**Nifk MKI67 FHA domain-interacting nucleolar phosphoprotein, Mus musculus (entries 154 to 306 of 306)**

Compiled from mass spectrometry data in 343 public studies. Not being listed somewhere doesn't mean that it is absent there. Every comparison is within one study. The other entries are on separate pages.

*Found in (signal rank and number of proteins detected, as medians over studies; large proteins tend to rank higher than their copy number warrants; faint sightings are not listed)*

• round spermatids; no. 3500 of 6100 (2 studies)
• colon; no. 4300 of 8800 (3 studies, 2500 to 4500)
• forearm bone; no. 3700 of 6400 (1 study)
• hippocampal neurons; no. 4200 of 8000 (1 study)
• lung; no. 4100 of 7700 (6 studies, 2800 to 6400)
• femur; no. 3800 of 6200 (1 study)
• cortical astrocytes; no. 3900 of 6500 (1 study)
• kidney; no. 4000 of 6800 (5 studies, 3400 to 5300)
• liver; no. 4100 of 6800 (21 studies, middle half 3000 to 4600)
• skeletal muscle; no. 4000 of 6100 (2 studies, 2100 to 5800)
• large intestine; no. 4300 of 7300 (1 study)
• preosteoclasts; no. 3800 of 5600 (1 study)
• gonadal adipose tissue; no. 4100 of 6400 (1 study)
• bone marrow inflammatory monocytes; no. 4300 of 6700 (1 study)
• brain; no. 4900 of 8600 (4 studies, 3700 to 6400)
• gonadal white adipocytes; no. 4600 of 7600 (1 study)
• stomach; no. 4700 of 7700 (2 studies, 4600 to 4800)
• thoracic aorta; no. 4900 of 7900 (1 study)
• liver sinusoidal endothelial cells; no. 4400 of 6500 (1 study)
• primary neurons; no. 5300 of 9200 (1 study)
• intestine; no. 5000 of 7800 (2 studies, 4500 to 5500)
• cerebral cortex; no. 5900 of 8600 (1 study)

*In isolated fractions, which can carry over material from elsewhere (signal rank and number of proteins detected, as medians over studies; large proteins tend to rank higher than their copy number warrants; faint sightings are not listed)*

• pluripotent stem cells, chromatin; no. 120 of 5600 (1 study)
• Neuro-2a cells, insoluble fraction; no. 110 of 800 (1 study)
• embryonic stem cells, acid-extracted histones; no. 140 of 1200 (1 study)
• embryonic stem cells, chromatin; no. 240 of 3400 (6 studies, 95 to 420)
• leptotene/zygotene spermatocytes, chromatin; no. 170 of 1700 (1 study)
• iKras PDAC cells, RNA-bound proteins (OOPS interface); no. 200 of 2200 (1 study)
• embryonic stem cells, mitotic chromosomes; no. 250 of 3100 (1 study)
• early differentiated embryonic stem cells, chromatin; no. 350 of 4200 (1 study)
• embryonic stem cells, nucleus; no. 400 of 4900 (2 studies, 210 to 590)
• epiblast stem cells, chromatin; no. 380 of 4000 (1 study)
• C2C12 cells, nucleus; no. 650 of 5800 (1 study)
• pachytene/diplotene/diakinesis spermatocytes, chromatin; no. 520 of 2000 (1 study)
• liver, pericentric heterochromatin; no. 610 of 2100 (1 study)
• forebrain excitatory neurons, nucleus; no. 630 of 2100 (1 study)
• bone marrow, membranes; no. 2500 of 8500 (1 study)

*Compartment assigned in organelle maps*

• nucleus; RAW264.7 cells
• nucleus, non-chromatin; E14TG2a cells

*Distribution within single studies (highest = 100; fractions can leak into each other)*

• blastocyst 100, morula 49, 8-cell embryo 30, 4-cell embryo 13, down to late 2-cell embryo 10
• BV-2 cells 100, microglia 37, cultured microglia 19
• small intestine 100, liver 65, spleen 48, gonadal adipose tissue 39, down to brain 19
• paw skin 100, dorsal root ganglion 27, dorsal spinal cord 18
• fractions of neural stem cells: nucleus 100, whole 72, cytosol 41

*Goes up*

• mouse oocytes and preimplantation embryos; 8-cell embryo vs 4-cell embryo: 2.3-fold (n=3)
• primary B cells from mouse lymph nodes, activated in culture; LPS + IL-4 stimulation vs naive: 4.3-fold (n=3)
• primary B cells from mouse lymph nodes; activated vs naive: 4.3-fold (n=3)
• CD19+ B cells sorted from lymph nodes of adult C57BL/6 mice; LPS and IL-4 (24 h) vs naive: 3-fold (n=3)
• B cells purified from lymph nodes of adult C57BL/6 mice; anti-CD40 (40 h) vs naive: 2.2-fold (n=3)
• B cells purified from lymph nodes of adult C57BL/6 mice; anti-CD40 + IL-4 (40 h) vs naive: 3.1-fold (n=3)
• B cells purified from lymph nodes of adult C57BL/6 mice; anti-IgM (40 h) vs naive: 3.2-fold (n=3)
• B cells purified from lymph nodes of adult C57BL/6 mice; anti-IgM + anti-CD40 (40 h) vs naive: 3.8-fold (n=3); this study has 2 more such comparisons
• blastocysts from C57BL/6J female x PWK/PhJ male mice, cultured in vitro from 8-cell embryos vs full-grown oocytes of C57BL/6J female mice; blastocyst vs full-grown oocyte: quantified only in Blastocyst (n=2)
• sorted CD45-intermediate B220-intermediate IgM-negative pro- and pre-B cell precursors from bone marrow of mice; leukemia with heterozygous mutant IL7R vs control pro/pre-B cells: 2-fold (n=3)
• sorted CD45-intermediate B220-intermediate IgM-negative pro- and pre-B cell precursors from bone marrow of mice; leukemia with homozygous mutant IL7R vs control pro/pre-B cells: 2.1-fold (n=3)
• naive CD4 T cells sorted from lymph nodes of mice; 24 h anti-CD3/CD28 activation vs resting, wild type: 2-fold (n=3)
• primary CD4+ T cells from mice transduced with an empty vector; CD3/CD28 activation for 48 h vs non-stimulated, empty vector: 1.6-fold (n=4)
• decellularized extracellular matrix of colon from mice; DSS colitis day 80 vs healthy: 3.3-fold (n=5)
• EpCAM+ colonic epithelial cells sorted from distal colon of C57BL/6 mice; wild-type C. rodentium-attached cells (6 dpi) vs uninfected: 1.6-fold (n=3)
• EpCAM+ colonic epithelial cells sorted from distal colon of C57BL/6 mice; CRM12 C. rodentium-attached cells (6 dpi) vs uninfected: 1.8-fold (n=3)
• mouse embryonic fibroblasts and early iPSC colonies during reprogramming with Yamanaka factors; CYLD-deficient vs wild-type, day 3 of reprogramming: 1.6-fold (n=3)
• mouse embryonic fibroblasts and early iPSC colonies during reprogramming with Yamanaka factors; CYLD-deficient vs wild-type, day 4 of reprogramming: 1.9-fold (n=3)
• mouse embryonic fibroblasts and early iPSC colonies during reprogramming with Yamanaka factors; day 3 vs day 0 of reprogramming, wild-type: 1.6-fold (n=3)
• mouse embryonic fibroblasts and early iPSC colonies during reprogramming with Yamanaka factors; day 3 vs day 0 of reprogramming, CYLD-deficient: 1.5-fold (n=3)
• mouse HL-1 cardiomyocyte cells; hypoxia (10% O2) 48 h vs normoxia: 5.3-fold (n=3)
• RNA-crosslinked protein interface fraction (OOPS) of mouse iKras pancreatic ductal adenocarcinoma cells; Kras G12D induction (doxycycline 24 h) vs uninduced: 1.6-fold (n=6)
• intestinal epithelial cells isolated from the colon of mice; wild-type Citrobacter rodentium infection vs uninfected: 2.4-fold (n=2)
• liver of mice; liver-specific Lonp1 knockout vs wild type: 2.9-fold (n=3)
• mouse macrophages in culture; Neisseria OMVs (50 µg/mL, 24 h) vs PBS: 3.7-fold (n=3)
• naive CD4+ T cells purified from spleens of mice; 24 h activation with anti-CD3/CD28 vs resting, young mice: 5.4-fold (n=3)
• phagosomes isolated from RAW264.7 mouse macrophages; IFN-γ activation vs resting: quantified only in IFN-γ (n=3)
• sciatic nerve of 4-week-old male mice; spared nerve injury vs sham surgery, 14 days after: 1.6-fold (n=6)
• skin of mice; skin incision vs sham: 1.7-fold (n=3)
• in vitro-expanded IL-17-producing γδ T cells from mouse lymph nodes; IL-1β and IL-23 (psoriatic) vs IL-7 alone (homeostatic): 1.5-fold (n=12)

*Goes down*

• splenic follicular B cells from mice, sorted and activated in culture with anti-IgM and IL-4 for 24 h; Myc knockout vs control: 2.1-fold (n=3)
• mouse Ba/F3 cells expressing FLT3-ITD with the insertion in the tyrosine kinase domain; quizartinib (24 h) vs untreated: 1.5-fold (n=4)
• brain of C57BL/6J mice; 4 weeks vs 1 week of age: 1.6-fold (n=9)
• EpCAM+ colonic epithelial cells sorted from distal colon of C57BL/6 mice; C. rodentium-attached vs non-attached cells, wild-type infection at 6 dpi: 2-fold (n=3)
• EpCAM+ colonic epithelial cells sorted from distal colon of C57BL/6 mice; C. rodentium-attached vs non-attached cells, CRM12 infection at 6 dpi: 1.5-fold (n=3)
• cultured dorsal root ganglion explants of adult wild-type mice; oxaliplatin (50 uM, 48 h) vs vehicle: 2.3-fold (n=4)
• cultured dorsal root ganglion explants of adult wild-type mice; oxaliplatin (25 uM, 48 h) vs vehicle: 1.9-fold (n=4)
• chromatin purified by SPACE from 46C mouse embryonic stem cells; 2i + LIF medium vs serum + LIF medium: 2.1-fold (n=2)
• mouse EPP2 pancreatic cancer cells with doxycycline-induced Cas9; Ctu1 knockout vs control, both DMSO: 1.6-fold (n=5)
• mouse EPP2 pancreatic cancer cells with doxycycline-induced Cas9; Elp3 knockout vs control, both DMSO: 1.5-fold (n=5)
• mouse EPP2 pancreatic cancer cells with doxycycline-induced Cas9; Ctu1 knockout vs control, both with 50 nM rapamycin: 1.5-fold (n=5)
• neutrophils differentiated from mouse Hoxb8 cells for 4 days vs mouse Hoxb8 cell-derived progenitors, before differentiation; day 4 neutrophils vs day 0 progenitors, control cells: quantified only in d0 control (n=3)
• mini-gut organoids grown from mouse Lgr5+ intestinal stem cells in Matrigel; differentiated enterocyte-like state (Wnt inhibition with IWP-2) vs crypt-like state (Wnt stimulation with CHIR99021): 3.6-fold (n=3)
• mini-gut organoids grown in Matrigel from mouse Lgr5+ intestinal stem cells; differentiated (Wnt inhibition, IWP-2) vs crypt-like (Wnt stimulation, CHIR99021): 3.7-fold (n=3)
• kidney of C57BL/6J mice; 4 weeks vs 1 week of age: 1.9-fold (n=10)
• mouse lung tumor-derived cells expressing Eml4-Alk variant 3; lorlatinib vs DMSO: 1.6-fold (n=4)
• macrophages differentiated in culture from mouse Hoxb8 progenitors with M-CSF; LPS (100 ng/ml, 24 h) vs untrained: 1.6-fold (n=4)
• macrophages differentiated in culture from mouse Hoxb8 progenitors with M-CSF; poly(I:C) (10 µg/ml, 24 h) vs untrained: 2.2-fold (n=4)
• neocortex lysate of CD-1 mice; E15.5 vs E14: 2.1-fold (n=3)
• mouse NIH-3T3 fibroblasts; valinomycin with oleic acid vs valinomycin alone: 2.2-fold (n=3)
• oocytes isolated from mouse ovaries; postnatal day 5 vs day 2: 2.4-fold (n=6)
• sorted male germ cells from mouse testis; early diplotene vs late pachytene spermatocytes: 1.8-fold (n=3)

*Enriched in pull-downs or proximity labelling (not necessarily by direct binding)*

• affinity pull-downs from cultured mouse cells; FUS pull-down vs control pull-down: 4-fold (n=4)
• anti-HA pull-downs from nuclear extracts of mouse E14TG2a embryonic stem cells; 3xHA-E2F6 pull-down vs control pull-down: 2.3-fold (n=5)
• anti-GR ChIP pull-downs from mouse embryonic fibroblasts; anti-GR pull-down vs IgG pull-down, in wild-type cells: quantified only in wild-type GR (n=3)
• streptavidin pull-downs of BirA*-fusion proximity labeling in mouse embryonic fibroblasts (MEFs); BirA*-Roquin-1 pull-down vs BirA* alone: 5.3-fold (n=4)
• streptavidin pull-downs of EdU-labelled DNA-bound proteins from murine polyomavirus-infected C57 mouse embryonic fibroblasts; EdU pulse-chase (2 h) vs DMSO control with 2 h chase: quantified only in Chase EdU (n=5)
• mitotic lysate pellet of metaphase-arrested mouse E14Tg2a embryonic stem cells; flow-sorted mitotic chromosomes vs mitotic lysate pellet: 4.1-fold (n=3)
• anti-FLAG pull-downs from Eif4a2-knockout mouse embryonic stem cells; FLAG-Eif4a2 isoform 1 pull-down vs empty FLAG vector: quantified only in Eif4a2 iso1 (n=3)
• anti-TET1 ChIP-MS pull-downs from mouse embryonic stem cells grown in serum plus LIF; TET1 pull-down from wild-type cells vs Tet1 knockout cells: quantified only in wild type (n=3)
• EU-RNA click-chemistry pull-downs from mouse embryonic stem cells; EU-labelled vs no-EU control, 0 h of NANOG degradation: 10-fold (n=3)
• EU-RNA click-chemistry pull-downs from mouse embryonic stem cells; EU-labelled vs no-EU control, 6 h of NANOG degradation: 6-fold (n=3)
• chromatin immunoprecipitates from formaldehyde-crosslinked lung of C57BL/6N mice; BMAL1 pull-down vs IgG control, ZT10: 3.6-fold (n=3)
• oligo-dT pull-downs of mRNA-bound proteins from mouse mIMCD-3 cells; UV-crosslinked vs non-crosslinked oligo-dT pull-down, normoxia: 2.6-fold (n=4)
• oligo-dT pull-downs of mRNA-bound proteins from mouse mIMCD-3 cells; UV-crosslinked vs non-crosslinked oligo-dT pull-down, hypoxia: 4.1-fold (n=3)
• anti-FLAG pull-downs from nuclear extracts of mouse P19 cells expressing Trnp1; FLAG-Trnp1 pull-down vs untagged Trnp1 control: 2.6-fold (n=3)
• anti-EED pull-downs from mouse trophoblast stem cells; EED pull-down from wild-type vs Eed knockout cells: 5.5-fold (n=3)

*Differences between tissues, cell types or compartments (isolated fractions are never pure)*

• Mus musculus; brain capillary fraction vs whole brain lysate: 2.1-fold higher (n=4)
• Mus musculus nuclear extract; kidney vs liver, ZT4: 2.8-fold lower (n=3)
• Mus musculus; liver vs brain: 1.4-fold higher (n=2)
• Mus musculus nuclear extract; lung vs liver, ZT7: 8.1-fold lower (n=3)
• mouse neural stem cells; nucleus vs cytosol: 2.3-fold higher (n=4)
• Mus musculus T-cell blasts; TIS vs parental cell lysate: quantified only in CD4 T cells (n=3)
• Mus musculus T-cell blasts; TIS vs parental cell lysate: quantified only in CD8 T cells (n=3)
• Mus musculus T-cell blasts; exosomes vs parental cell lysate: 2.2-fold lower (n=3)

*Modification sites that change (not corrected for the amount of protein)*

• S205 phosphorylation (Q91VE6): mouse 3T3-L1 adipocytes differentiated in culture; insulin (100 nM, 10 min) vs no insulin, in MPQ-treated cells: quantified only in MPQ insulin (n=4)
• S205 phosphorylation (Q91VE6): mouse Ba/F3 cells expressing FLT3-ITD with the insertion in the juxtamembrane domain; quizartinib (24 h) vs untreated: 2.7-fold lower (n=4)
• S205 phosphorylation (Q91VE6): quiescent primary lung fibroblasts from mice, grown to confluence in culture; 32 °C vs 37 °C, both in 350 mOsm/l medium: 1.8-fold lower (n=2)
• S250 phosphorylation (Q91VE6): ULK1/ULK2 double knockout mouse embryonic fibroblasts; HBSS starvation (1 h) vs fed DMEM, in ULK1-re-expressing cells: 1.7-fold lower (n=5)
• S253 phosphorylation (Q91VE6): mouse Ba/F3 pro-B cells expressing JAK2 V617F; Ybx1 shRNA knockdown vs non-targeting shRNA: 2.8-fold higher (n=4)
• S253 phosphorylation (Q91VE6): mouse embryonic stem cells (E14TG2a) differentiated towards epiblast-like cells; 6 h of epiblast-like cell induction vs untreated: 11-fold higher (n=4)
• S253 phosphorylation (Q91VE6): mouse embryonic stem cells (E14TG2a) differentiated towards epiblast-like cells; 72 h of epiblast-like cell induction vs untreated: 12-fold higher (n=4)
• S253 phosphorylation (Q91VE6): mouse embryonic stem cells grown in SILAC medium; etoposide (0.5 µM, 4 h) vs untreated: 2.3-fold lower (n=2)
• S270 phosphorylation (Q91VE6): mouse 3T3-L1 adipocytes differentiated in culture; insulin (100 nM, 10 min) vs no insulin, in control cells: 3.2-fold higher (n=6)
• S270 phosphorylation (Q91VE6): mouse 3T3-L1 adipocytes differentiated in culture; insulin (100 nM, 10 min) vs no insulin, in dexamethasone-treated cells: 4.3-fold higher (n=4)
• S270 phosphorylation (Q91VE6): mouse 3T3-L1 adipocytes differentiated in culture; insulin (100 nM, 10 min) vs no insulin, in MPQ-treated cells: 2.8-fold higher (n=4)
• S270 phosphorylation (Q91VE6): mouse 3T3-L1 adipocytes differentiated in culture; chronic insulin vs untreated, both insulin-stimulated: 7.9-fold lower (n=4)
• S270 phosphorylation (Q91VE6): mouse Ba/F3 pro-B cells expressing JAK2; ruxolitinib and EPO vs EPO alone, wild-type JAK2: 2.4-fold lower (n=4)
• S270 phosphorylation (Q91VE6): hippocampus of adult male C57BL/6N mice; pilocarpine-induced status epilepticus vs mock treatment, both 4 h after, diazepam given to both: 1.4-fold lower (n=4)
• S304 phosphorylation (Q91VE6): mouse 3T3-L1 adipocytes differentiated in culture; dexamethasone vs untreated, both insulin-stimulated: 13-fold lower (n=4)
• S304 phosphorylation (Q91VE6): mouse Ba/F3 cells expressing FLT3-ITD with the insertion in the juxtamembrane domain; quizartinib (24 h) vs untreated: 3-fold lower (n=4)
• S304 phosphorylation (Q91VE6): mouse embryonic stem cells (E14TG2a) differentiated towards epiblast-like cells; 24 h of epiblast-like cell induction vs untreated: 2.7-fold higher (n=4)
• S304 phosphorylation (Q91VE6): mouse NMuMG mammary epithelial cells stably expressing the indicated construct; full-length Fgfr2 overexpression vs GFP: 1.5-fold lower (n=4)
• T257 phosphorylation (Q91VE6): mouse Ba/F3 cells expressing FLT3-ITD with the insertion in the juxtamembrane domain; quizartinib (24 h) vs untreated: 2.8-fold lower (n=4)
• T257 phosphorylation (Q91VE6): ULK1/ULK2 double knockout mouse embryonic fibroblasts; HBSS starvation (1 h) vs fed DMEM, in ULK1-re-expressing cells: 2-fold lower (n=5)
• T257 phosphorylation (Q91VE6): mouse embryonic stem cells (E14TG2a) differentiated towards epiblast-like cells; 6 h of epiblast-like cell induction vs untreated: 4.6-fold higher (n=4)
• T257 phosphorylation (Q91VE6): mouse embryonic stem cells (E14TG2a) differentiated towards epiblast-like cells; 72 h of epiblast-like cell induction vs untreated: 4.8-fold higher (n=4)
• T257 phosphorylation (Q91VE6): mouse embryonic stem cells grown in SILAC medium; etoposide (0.5 µM, 4 h) vs untreated: 4.7-fold lower (n=2)
• T257 phosphorylation (Q91VE6): mouse mammary tumour cells with a conditional p38a (Mapk14) allele, SILAC-labelled cultures, phosphopeptide-enriched; p38a deletion (4-hydroxytamoxifen) vs ethanol vehicle: 1.6-fold higher (n=7)
• T257 and/or T261 phosphorylation (Q91VE6): mouse Ba/F3 pro-B cells expressing JAK2; JAK2 V617F vs wild-type JAK2, both untreated: 2.6-fold higher (n=4)
• T261 phosphorylation (Q91VE6): mouse Ba/F3 cells expressing FLT3-ITD with the insertion in the juxtamembrane domain; quizartinib (24 h) vs untreated: 2.8-fold lower (n=4)
• T261 phosphorylation (Q91VE6): mouse embryonic stem cells (E14TG2a) differentiated towards epiblast-like cells; 6 h of epiblast-like cell induction vs untreated: 4.7-fold higher (n=4)
• T261 phosphorylation (Q91VE6): mouse embryonic stem cells (E14TG2a) differentiated towards epiblast-like cells; 72 h of epiblast-like cell induction vs untreated: 4.8-fold higher (n=4)
• T261 phosphorylation (Q91VE6): mouse embryonic stem cells grown in SILAC medium; etoposide (0.5 µM, 4 h) vs untreated: 4.2-fold lower (n=2)
• T261 phosphorylation (Q91VE6): mouse mammary tumour cells with a conditional p38a (Mapk14) allele, SILAC-labelled cultures, phosphopeptide-enriched; p38a deletion (4-hydroxytamoxifen) vs ethanol vehicle: 1.6-fold higher (n=7)
• T261 phosphorylation (Q91VE6): mouse NIH3T3 cell clones stably expressing human Erk1; day 3 vs day 1 after plating, Erk1 R84H: 2.5-fold lower (n=3)
• T261 phosphorylation (Q91VE6): mouse NIH3T3 cell clones stably expressing human Erk1; day 3 vs day 1 after plating, Erk1 R84S: 2.5-fold lower (n=3)
• T299 phosphorylation (Q91VE6): mouse Ba/F3 pro-B cells expressing JAK2; JAK2 V617F vs wild-type JAK2, both untreated: quantified only in WT untreated (n=4)
• T299 phosphorylation (Q91VE6): ULK1/ULK2 double knockout mouse embryonic fibroblasts; HBSS starvation (1 h) vs fed DMEM, in ULK1-re-expressing cells: 3.5-fold lower (n=5)